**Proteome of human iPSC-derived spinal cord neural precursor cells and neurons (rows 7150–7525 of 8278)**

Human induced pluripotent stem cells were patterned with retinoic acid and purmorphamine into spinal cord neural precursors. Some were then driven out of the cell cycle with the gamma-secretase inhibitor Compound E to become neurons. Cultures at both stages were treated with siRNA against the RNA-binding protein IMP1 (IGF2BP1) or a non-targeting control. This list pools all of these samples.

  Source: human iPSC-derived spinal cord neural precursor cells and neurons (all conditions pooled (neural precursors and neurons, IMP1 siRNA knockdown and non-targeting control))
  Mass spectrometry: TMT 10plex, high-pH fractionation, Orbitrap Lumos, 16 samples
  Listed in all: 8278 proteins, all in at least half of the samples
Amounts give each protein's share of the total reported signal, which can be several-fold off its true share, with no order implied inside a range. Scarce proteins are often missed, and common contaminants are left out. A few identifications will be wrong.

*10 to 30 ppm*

| Gene name | Protein |
| --- | --- |
| ARV1 | Protein ARV1 |
| BTRC | F-box/WD repeat-containing protein 1A |
| C7orf25 | UPF0415 protein C7orf25 |
| CAMKMT | Calmodulin-lysine N-methyltransferase |
| CCDC117 | Coiled-coil domain-containing protein 117 |
| CCDC59 | Thyroid transcription factor 1-associated protein 26 |
| CCPG1 | Cell cycle progression protein 1 |
| CHM | Rab proteins geranylgeranyltransferase component A 1 |
| CPEB2 | Cytoplasmic polyadenylation element-binding protein 2 |
| DGCR2 | Integral membrane protein DGCR2/IDD |
| DIS3L | DIS3-like exonuclease 1 |
| DIXDC1 | Dixin |
| DTX4 | E3 ubiquitin-protein ligase DTX4 |
| FAIM2 | Protein lifeguard 2 |
| FEZ2 | Fasciculation and elongation protein zeta-2 |
| FZD6 | Frizzled-6 |
| GINS3 | DNA replication complex GINS protein PSF3 |
| LPL | Lipoprotein lipase |
| MED19 | Mediator of RNA polymerase II transcription subunit 19 |
| MED7 | Mediator of RNA polymerase II transcription subunit 7 |
| MINDY2 | Ubiquitin carboxyl-terminal hydrolase MINDY-2 |
| NGRN | Neugrin |
| PCGF6 | Polycomb group RING finger protein 6 |
| PIGM | GPI alpha-1,4-mannosyltransferase I, catalytic subunit |
| POP7 | Ribonuclease P protein subunit p20 |
| PTPRJ | Receptor-type tyrosine-protein phosphatase eta |
| PYGO1 | Pygopus homolog 1 |
| R3HDM1 | R3H domain-containing protein 1 |
| SHANK1 | SH3 and multiple ankyrin repeat domains protein 1 |
| SHARPIN | Sharpin |
| SLC25A23 | Mitochondrial adenyl nucleotide antiporter SLC25A23 |
| SNRNP35 | U11/U12 small nuclear ribonucleoprotein 35 kDa protein |
| TSPAN11 | Tetraspanin-11 |
| UCK2 | Uridine-cytidine kinase 2 |
| ZNF319 | Zinc finger protein 319 |
| ZNF581 | Zinc finger protein 581 |

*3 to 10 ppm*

| Gene | Protein name |
| --- | --- |
| ABCB10 | ATP-binding cassette sub-family B member 10, mitochondrial |
| ABHD13 | Protein ABHD13 |
| ABHD4 | (Lyso)-N-acylphosphatidylethanolamine lipase |
| ACSL6 | Long-chain-fatty-acid--CoA ligase 6 |
| ADGRA1 | Adhesion G protein-coupled receptor A1 |
| ADGRA3 | Adhesion G protein-coupled receptor A3 |
| ADGRG2 | Adhesion G-protein coupled receptor G2 |
| AFF3 | AF4/FMR2 family member 3 |
| AGPAT2 | 1-acyl-sn-glycerol-3-phosphate acyltransferase beta |
| AJUBA | LIM domain-containing protein ajuba |
| AKAP5 | A-kinase anchor protein 5 |
| ALKBH2 | DNA oxidative demethylase ALKBH2 |
| AMACR | Alpha-methylacyl-CoA racemase |
| AMZ2 | Archaemetzincin-2 |
| AP4M1 | AP-4 complex subunit mu-1 |
| APBB2 | Amyloid beta precursor protein binding family B member 2 |
| ARHGAP42 | Rho GTPase-activating protein 42 |
| ARL13B | ADP-ribosylation factor-like protein 13B |
| ARL5B | ADP-ribosylation factor-like protein 5B |
| ARNT | Aryl hydrocarbon receptor nuclear translocator |
| ARSL | Arylsulfatase L |
| ASXL2 | Putative Polycomb group protein ASXL2 |
| ATF7 | Cyclic AMP-dependent transcription factor ATF-7 |
| ATP11A | Phospholipid-transporting ATPase IH |
| ATP7B | Copper-transporting ATPase 2 |
| ATXN1 | Ataxin-1 |
| B4GALNT1 | Beta-1,4 N-acetylgalactosaminyltransferase 1 |
| BLOC1S4 | Biogenesis of lysosome-related organelles complex 1 subunit 4 |
| BLOC1S5 | Biogenesis of lysosome-related organelles complex 1 subunit 5 |
| BNIP3 | BCL2/adenovirus E1B 19 kDa protein-interacting protein 3 |
| BTBD2 | BTB/POZ domain-containing protein 2 |
| BTD | Biotinidase |
| BTN3A2 | Butyrophilin subfamily 3 member A2 |
| C1GALT1C1 | C1GALT1-specific chaperone 1 |
| C2CD2 | C2 domain-containing protein 2 |
| CA12 | Carbonic anhydrase 12 |
| CA3 | Carbonic anhydrase 3 |
| CABLES2 | CDK5 and ABL1 enzyme substrate 2 |
| CACNB3 | Voltage-dependent L-type calcium channel subunit beta-3 |
| CACNG4 | Voltage-dependent calcium channel gamma-4 subunit |
| CACNG7 | Voltage-dependent calcium channel gamma-7 subunit |
| CAMKK1 | Calcium/calmodulin-dependent protein kinase kinase 1 |
| CASC3 | Protein CASC3 |
| CBX6 | Chromobox protein homolog 6 |
| CCDC136 | Coiled-coil domain-containing protein 136 |
| CCDC174 | Coiled-coil domain-containing protein 174 |
| CCDC80 | Coiled-coil domain-containing protein 80 |
| CCN1 | CCN family member 1 |
| CD320 | CD320 antigen |
| CD58 | Lymphocyte function-associated antigen 3 |
| CDCA8 | Borealin |
| CDK4 | Cyclin-dependent kinase 4 |
| CDK8 | Cyclin-dependent kinase 8 |
| CEBPG | CCAAT/enhancer-binding protein gamma |
| CELF6 | CUGBP Elav-like family member 6 |
| CENPH | Centromere protein H |
| CEP135 | Centrosomal protein of 135 kDa |
| CEP68 | Centrosomal protein of 68 kDa |
| CEPT1 | Choline/ethanolaminephosphotransferase 1 |
| CFAP410 | Cilia- and flagella-associated protein 410 |
| CHAT | Choline O-acetyltransferase |
| CLIC5 | Chloride intracellular channel protein 5 |
| CLVS2 | Clavesin-2 |
| CMTR2 | Cap-specific mRNA (nucleoside-2'-O-)-methyltransferase 2 |
| CNTLN | Centlein |
| COL4A2 | Collagen alpha-2(IV) chain |
| COMTD1 | Catechol O-methyltransferase domain-containing protein 1 |
| COPRS | Coordinator of PRMT5 and differentiation stimulator |
| COX16 | Cytochrome c oxidase assembly protein COX16 homolog, mitochondrial |
| COX18 | Cytochrome c oxidase assembly protein COX18, mitochondrial |
| CPEB3 | Cytoplasmic polyadenylation element-binding protein 3 |
| CPS1 | Carbamoyl-phosphate synthase [ammonia], mitochondrial |
| CPTP | Ceramide-1-phosphate transfer protein |
| CRIM1 | Cysteine-rich motor neuron 1 protein |
| CRTC3 | CREB-regulated transcription coactivator 3 |
| CSTPP1 | Centriolar satellite-associated tubulin polyglutamylase complex regulator 1 |
| CTNNBIP1 | Beta-catenin-interacting protein 1 |
| CTSF | Cathepsin F |
| CTSO | Cathepsin O |
| CUSTOS | Protein CUSTOS |
| CYTH1 | Cytohesin-1 |
| DBNDD1 | Dysbindin domain-containing protein 1 |
| DCAF11 | DDB1- and CUL4-associated factor 11 |
| DENND11 | DENN domain-containing protein 11 |
| DESI2 | Deubiquitinase DESI2 |
| DGKA | Diacylglycerol kinase alpha |
| DLX1 | Homeobox protein DLX-1 |
| DNLZ | DNL-type zinc finger protein |
| DUS1L | tRNA-dihydrouridine(16/17) synthase [NAD(P)(+)]-like |
| DUSP11 | RNA/RNP complex-1-interacting phosphatase |
| DYNC2I1 | Cytoplasmic dynein 2 intermediate chain 1 |
| DYNLT3 | Dynein light chain Tctex-type 3 |
| DYRK1B | Dual specificity tyrosine-phosphorylation-regulated kinase 1B |
| EEF1AKMT1 | EEF1A lysine methyltransferase 1 |
| EIF4E3 | Eukaryotic translation initiation factor 4E type 3 |
| EIF4EBP1 | Eukaryotic translation initiation factor 4E-binding protein 1 |
| ELL | RNA polymerase II elongation factor ELL |
| ELP4 | Elongator complex protein 4 |
| ELP5 | Elongator complex protein 5 |
| EMILIN3 | EMILIN-3 |
| EOGT | EGF domain-specific O-linked N-acetylglucosamine transferase |
| EPC2 | Enhancer of polycomb homolog 2 |
| ETFRF1 | Electron transfer flavoprotein regulatory factor 1 |
| ETV6 | Transcription factor ETV6 |
| EYA3 | Protein phosphatase EYA3 |
| F8A1 | 40-kDa huntingtin-associated protein |
| FAM200C | Protein FAM200C |
| FAM210A | Protein FAM210A |
| FAM98C | Protein FAM98C |
| FAT4 | Protocadherin Fat 4 |
| FGD5 | FYVE, RhoGEF and PH domain-containing protein 5 |
| FGFR2 | Fibroblast growth factor receptor 2 |
| FHIP1B | FHF complex subunit HOOK-interacting protein 1B |
| FOXP4 | Forkhead box protein P4 |
| GAL3ST3 | Galactose-3-O-sulfotransferase 3 |
| GALK2 | N-acetylgalactosamine kinase |
| GORAB | RAB6-interacting golgin |
| GORASP1 | Golgi reassembly-stacking protein 1 |
| GRAMD2B | GRAM domain-containing protein 2B |
| GRM3 | Metabotropic glutamate receptor 3 |
| GSKIP | GSK3B-interacting protein |
| H1-6 | Histone H1t |
| HOPX | Homeodomain-only protein |
| HOXB8 | Homeobox protein Hox-B8 |
| HPS5 | BLOC-2 complex member HPS5 |
| HYCC2 | Hyccin 2 |
| IGSF9B | Protein turtle homolog B |
| IL1RAP | Interleukin-1 receptor accessory protein |
| INCENP | Inner centromere protein |
| INPP5B | Type II inositol 1,4,5-trisphosphate 5-phosphatase |
| INPP5E | Phosphatidylinositol polyphosphate 5-phosphatase type IV |
| IRS1 | Insulin receptor substrate 1 |
| ITFG2 | KICSTOR complex protein ITFG2 |
| ITGA5 | Integrin alpha-5 |
| ITPK1 | Inositol-tetrakisphosphate 1-kinase |
| ITPKC | Inositol-trisphosphate 3-kinase C |
| KCNAB2 | Voltage-gated potassium channel subunit beta-2 |
| KCTD6 | BTB/POZ domain-containing protein KCTD6 |
| KIF3C | Kinesin-like protein KIF3C |
| KIF7 | Kinesin-like protein KIF7 |
| KLHDC4 | Kelch domain-containing protein 4 |
| KNSTRN | Small kinetochore-associated protein |
| KPNA5 | Importin subunit alpha-6 |
| LARP1B | La-related protein 1B |
| LCA5 | Lebercilin |
| LDB3 | LIM domain-binding protein 3 |
| LIAT1 | Protein LIAT1 |
| LIMK2 | LIM domain kinase 2 |
| LIN9 | Protein lin-9 homolog |
| LLPH | Protein LLP homolog |
| LPIN1 | Phosphatidate phosphatase LPIN1 |
| LRFN1 | Leucine-rich repeat and fibronectin type III domain-containing protein 1 |
| LRP4 | Low-density lipoprotein receptor-related protein 4 |
| LRRC14 | Leucine-rich repeat-containing protein 14 |
| LTBP1 | Latent-transforming growth factor beta-binding protein 1 |
| LYRM1 | LYR motif-containing protein 1 |
| LYSMD3 | LysM and putative peptidoglycan-binding domain-containing protein 3 |
| LYST | Lysosomal-trafficking regulator |
| MAML2 | Mastermind-like protein 2 |
| MAP7D2 | MAP7 domain-containing protein 2 |
| MAPK11 | Mitogen-activated protein kinase 11 |
| MARK4 | MAP/microtubule affinity-regulating kinase 4 |
| MBTPS1 | Membrane-bound transcription factor site-1 protease |
| MED9 | Mediator of RNA polymerase II transcription subunit 9 |
| MFSD5 | Molybdate-anion transporter |
| MID1IP1 | Mid1-interacting protein 1 |
| MIGA2 | Mitoguardin 2 |
| MN1 | Transcriptional activator MN1 |
| MPV17 | Mitochondrial inner membrane protein Mpv17 |
| MT-ND5 | NADH-ubiquinone oxidoreductase chain 5 |
| MTERF1 | Transcription termination factor 1, mitochondrial |
| MTHFD2 | Bifunctional methylenetetrahydrofolate dehydrogenase/cyclohydrolase, mitochondrial |
| MTMR7 | Phosphatidylinositol-3-phosphate phosphatase MTMR7 |
| MTUS1 | Microtubule-associated tumor suppressor 1 |
| MYH3 | Myosin-3 |
| N4BP2L2 | NEDD4-binding protein 2-like 2 |
| NAALADL2 | Inactive N-acetylated-alpha-linked acidic dipeptidase-like protein 2 |
| NAP1L3 | Nucleosome assembly protein 1-like 3 |
| NBR1 | Next to BRCA1 gene 1 protein |
| NCOA4 | Nuclear receptor coactivator 4 |
| NDUFAF5 | Arginine-hydroxylase NDUFAF5, mitochondrial |
| NELL2 | Protein kinase C-binding protein NELL2 |
| NFATC2IP | NFATC2-interacting protein |
| NFKBIE | NF-kappa-B inhibitor epsilon |
| NHSL3 | NHS-like protein 3 |
| NME6 | Nucleoside diphosphate kinase 6 |
| NPDC1 | Neural proliferation differentiation and control protein 1 |
| NR2C1 | Nuclear receptor subfamily 2 group C member 1 |
| NR2C2AP | Nuclear receptor 2C2-associated protein |
| NYNRIN | Protein NYNRIN |
| OCC1 | Overexpressed in colon carcinoma 1 protein |
| OCLN | Occludin |
| OFD1 | Centriole and centriolar satellite protein OFD1 |
| OGFRL1 | Opioid growth factor receptor-like protein 1 |
| OSTF1 | Osteoclast-stimulating factor 1 |
| PABPC5 | Polyadenylate-binding protein 5 |
| PAFAH2 | Platelet-activating factor acetylhydrolase 2, cytoplasmic |
| PARP16 | Protein mono-ADP-ribosyltransferase PARP16 |
| PAX6 | Paired box protein Pax-6 |
| PCDHB10 | Protocadherin beta-10 |
| PCDHB5 | Protocadherin beta-5 |
| PCGF3 | Polycomb group RING finger protein 3 |
| PDE4D | 3',5'-cyclic-AMP phosphodiesterase 4D |
| PDF | Peptide deformylase, mitochondrial |
| PDSS2 | All trans-polyprenyl-diphosphate synthase PDSS2 |
| PEX2 | Peroxisome biogenesis factor 2 |
| PHF1 | PHD finger protein 1 |
| PHF24 | PHD finger protein 24 |
| PI15 | Peptidase inhibitor 15 |
| PI16 | Peptidase inhibitor 16 |
| PIGN | GPI ethanolamine phosphate transferase 1 |
| PLEKHF2 | Pleckstrin homology domain-containing family F member 2 |
| POC5 | Centrosomal protein POC5 |
| PPP1R14A | Protein phosphatase 1 regulatory subunit 14A |
| PPP1R17 | Protein phosphatase 1 regulatory subunit 17 |
| PPP1R3D | Protein phosphatase 1 regulatory subunit 3D |
| PPP2R3A | Serine/threonine-protein phosphatase 2A regulatory subunit B'' subunit alpha |
| PRKG1 | cGMP-dependent protein kinase 1 |
| PRMT7 | Protein arginine N-methyltransferase 7 |
| PROCR | Endothelial protein C receptor |
| PRRT3 | Proline-rich transmembrane protein 3 |
| PTRH1 | Peptidyl-tRNA hydrolase |
| PYROXD2 | Pyridine nucleotide-disulfide oxidoreductase domain-containing protein 2 |
| PYURF | Protein preY, mitochondrial |
| RAB29 | Ras-related protein Rab-7L1 |
| RAB32 | Ras-related protein Rab-32 |
| RAB6D | Ras-related protein Rab-6D |
| RBFA | Putative ribosome-binding factor A, mitochondrial |
| RBM23 | Probable RNA-binding protein 23 |
| RFX2 | DNA-binding protein RFX2 |
| RGS6 | Regulator of G-protein signaling 6 |
| RIOK2 | Serine/threonine-protein kinase RIO2 |
| RIT1 | GTP-binding protein Rit1 |
| RLIG1 | RNA ligase 1 |
| RPP14 | Ribonuclease P protein subunit p14 |
| RPUSD3 | Mitochondrial mRNA pseudouridine synthase RPUSD3 |
| RRM2 | Ribonucleoside-diphosphate reductase subunit M2 |
| RRP36 | Ribosomal RNA processing protein 36 homolog |
| RUNX1T1 | Protein CBFA2T1 |
| SBK1 | Serine/threonine-protein kinase SBK1 |
| SCARA3 | Scavenger receptor class A member 3 |
| SCN1A | Sodium channel protein type 1 subunit alpha |
| SCRT1 | Transcriptional repressor scratch 1 |
| SDHAF4 | Succinate dehydrogenase assembly factor 4, mitochondrial |
| SERINC5 | Serine incorporator 5 |
| SERPINB8 | Serpin B8 |
| SERPING1 | Plasma protease C1 inhibitor |
| SGSM3 | Small G protein signaling modulator 3 |
| SHH | Sonic hedgehog protein |
| SHISA4 | Protein shisa-4 |
| SLC17A5 | Sialin |
| SLC25A16 | Solute carrier family 25 member 16 |
| SLC37A1 | Glucose-6-phosphate exchanger SLC37A1 |
| SLC39A11 | Zinc transporter ZIP11 |
| SLC4A10 | Sodium-driven chloride bicarbonate exchanger |
| SLC4A2 | Anion exchange protein 2 |
| SLC6A1 | Sodium- and chloride-dependent GABA transporter 1 |
| SLCO3A1 | Solute carrier organic anion transporter family member 3A1 |
| SLX4 | Structure-specific endonuclease subunit SLX4 |
| SMARCAL1 | SWI/SNF-related matrix-associated actin-dependent regulator of chromatin subfamily A-like protein 1 |
| SMDT1 | Essential MCU regulator, mitochondrial |
| SNCB | Beta-synuclein |
| SNRNP48 | U11/U12 small nuclear ribonucleoprotein 48 kDa protein |
| SNUPN | Snurportin-1 |
| SNX33 | Sorting nexin-33 |
| SOX1 | Transcription factor SOX-1 |
| SPA17 | Sperm surface protein Sp17 |
| SPICE1 | Spindle and centriole-associated protein 1 |
| SPIN3 | Spindlin-3 |
| SREK1IP1 | Protein SREK1IP1 |
| SSBP2 | Single-stranded DNA-binding protein 2 |
| ST6GALNAC5 | Alpha-N-acetylgalactosaminide alpha-2,6-sialyltransferase 5 |
| ST8SIA3 | Alpha-N-acetylneuraminate alpha-2,8-sialyltransferase ST8SIA3 |
| STOM | Stomatin |
| STX10 | Syntaxin-10 |
| SUMF1 | Formylglycine-generating enzyme |
| SUSD5 | Sushi domain-containing protein 5 |
| SUV39H1 | Histone-lysine N-methyltransferase SUV39H1 |
| SYBU | Syntabulin |
| SYT3 | Synaptotagmin-3 |
| TANC1 | Protein TANC1 |
| TAOK3 | Serine/threonine-protein kinase TAO3 |
| TBC1D16 | TBC1 domain family member 16 |
| TBC1D22B | TBC1 domain family member 22B |
| TGS1 | Trimethylguanosine synthase |
| TH | Tyrosine 3-monooxygenase |
| THBS1 | Thrombospondin-1 |
| TINF2 | TERF1-interacting nuclear factor 2 |
| TJAP1 | Tight junction-associated protein 1 |
| TMCC2 | Transmembrane and coiled-coil domains protein 2 |
| TMEM161A | Transmembrane protein 161A |
| TMEM167B | Protein kish-B |
| TMEM175 | Endosomal/lysosomal proton channel TMEM175 |
| TMEM223 | Transmembrane protein 223 |
| TMEM260 | Protein O-mannosyl-transferase TMEM260 |
| TMEM38B | Trimeric intracellular cation channel type B |
| TMEM47 | Transmembrane protein 47 |
| TMEM50B | Transmembrane protein 50B |
| TOM1L1 | TOM1-like protein 1 |
| TRAF7 | E3 ubiquitin-protein ligase TRAF7 |
| TRAM2 | Translocating chain-associated membrane protein 2 |
| TRIM21 | E3 ubiquitin-protein ligase TRIM21 |
| TRO | Trophinin |
| TRPC4AP | Short transient receptor potential channel 4-associated protein |
| TRPT1 | tRNA 2'-phosphotransferase 1 |
| TSEN2 | tRNA-splicing endonuclease subunit Sen2 |
| TSPAN31 | Tetraspanin-31 |
| TSPYL5 | Testis-specific Y-encoded-like protein 5 |
| TTLL1 | Polyglutamylase complex subunit TTLL1 |
| TUBGCP5 | Gamma-tubulin complex component 5 |
| TUT1 | Speckle targeted PIP5K1A-regulated poly(A) polymerase |
| U2AF1L4 | Splicing factor U2AF 26 kDa subunit |
| USP36 | Ubiquitin carboxyl-terminal hydrolase 36 |
| VASH1 | Tubulinyl-Tyr carboxypeptidase 1 |
| VHL | von Hippel-Lindau disease tumor suppressor |
| WDR25 | WD repeat-containing protein 25 |
| YOD1 | Ubiquitin thioesterase OTU1 |
| ZBTB20 | Zinc finger and BTB domain-containing protein 20 |
| ZBTB38 | Zinc finger and BTB domain-containing protein 38 |
| ZBTB8OS | Protein archease |
| ZDHHC2 | Palmitoyltransferase ZDHHC2 |
| ZDHHC8 | Palmitoyltransferase ZDHHC8 |
| ZER1 | Protein zer-1 homolog |
| ZFP36L2 | mRNA decay activator protein ZFP36L2 |
| ZNF174 | Zinc finger protein 174 |
| ZNF185 | Zinc finger protein 185 |
| ZNF195 | Zinc finger protein 195 |
| ZNF197 | Zinc finger protein 197 |
| ZNF250 | Zinc finger protein 250 |
| ZNF397 | Zinc finger protein 397 |
| ZNF407 | Zinc finger protein 407 |
| ZNF490 | Zinc finger protein 490 |
| ZNF587 | Zinc finger protein 587 |
| ZNF639 | Zinc finger protein 639 |
| ZNF654 | Zinc finger protein 654 |
| ZNF709 | Zinc finger protein 709 |
| ZNF773 | Zinc finger protein 773 |
| ZNHIT2 | Zinc finger HIT domain-containing protein 2 |
| ZNHIT6 | Box C/D snoRNA protein 1 |
| ZSWIM9 | Uncharacterized protein ZSWIM9 |